Title: Plasmodium falciparum PF3D7_1344200, Endoplasmic reticulum chaperone GRP170

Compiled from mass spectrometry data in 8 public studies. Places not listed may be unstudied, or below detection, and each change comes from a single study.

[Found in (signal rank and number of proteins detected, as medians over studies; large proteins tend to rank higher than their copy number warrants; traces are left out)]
asexual blood stage (Plasmodium falciparum with Homo sapiens): #190 of 5900 (1 study)
cultured cells (Plasmodium falciparum with Homo sapiens): #150 of 2500 (1 study)
cultured cells: #240 of 3500 (3 studies, 170 to 280)
stage V gametocytes: #200 of 2300 (1 study)
gametocytes: #330 of 4300 (1 study)

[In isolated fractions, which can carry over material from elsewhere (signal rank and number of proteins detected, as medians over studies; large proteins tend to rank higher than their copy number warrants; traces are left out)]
gametocytes, 45-60% sucrose fraction: #41 of 1700 (1 study)
gametocytes, 35-45% sucrose fraction: #69 of 1700 (1 study)
gametocytes, 25-35% sucrose fraction: #120 of 1600 (1 study)

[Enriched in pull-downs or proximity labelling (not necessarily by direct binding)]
anti-HA immunoprecipitates from saponin-lysed Plasmodium falciparum 3D7 schizonts grown in human erythrocytes; HA-tagged CyRPA pull-down vs untagged control, both DSP crosslinked: 36x (n=3)
anti-HA immunoprecipitates from saponin-lysed Plasmodium falciparum 3D7 schizonts grown in human erythrocytes; HA-tagged PfRh5 pull-down vs untagged control, both DSP crosslinked: 58x (n=3)